== BioID proximity proteome of the kinesin-like protein TbPH1 in procyclic Trypanosoma brucei ==

TbPH1 is a trypanosomatid-specific kinesin-like protein with a pleckstrin homology domain in its tail. It partners with the kinesin TbKifX2, which recruits it to the microtubule quartet, a cytoskeletal structure that runs beside the flagellar attachment zone from the basal body to the cell's anterior. Procyclic (insect-stage) cells expressing TbPH1 fused to the BioID biotin ligase, and untagged control cells, were extracted first with a mild detergent and then with SDS. Biotinylated proteins were captured from these extracts on streptavidin beads, so proteins near TbPH1 in the cell are enriched over background binders.

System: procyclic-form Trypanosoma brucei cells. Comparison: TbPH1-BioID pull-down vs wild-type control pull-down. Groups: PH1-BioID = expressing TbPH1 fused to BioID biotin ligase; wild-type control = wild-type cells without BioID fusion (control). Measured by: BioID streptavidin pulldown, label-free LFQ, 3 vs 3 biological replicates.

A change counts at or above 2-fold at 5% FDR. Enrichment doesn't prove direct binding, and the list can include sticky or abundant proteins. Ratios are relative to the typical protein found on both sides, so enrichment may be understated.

Of 1585 proteins tested, 3 were enriched.

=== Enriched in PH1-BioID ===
  kinesin, putative (Tb927.9.15470) | 910-fold, 3/3 agree, q=0.0004
  Flagellar pocket protein FP45 (Tb927.9.9730) | 220-fold, 3/3 agree, q=0.009
  hypothetical protein, conserved (Tb927.3.2490) | 82-fold, 3/3 agree, q=0.008

The top hit is a putative kinesin, which fits self-labelling of the kinesin-like bait or labelling of its kinesin partner. The flagellar pocket protein FP45 and a conserved hypothetical protein are also enriched, in line with proteins found at structures alongside the microtubule quartet.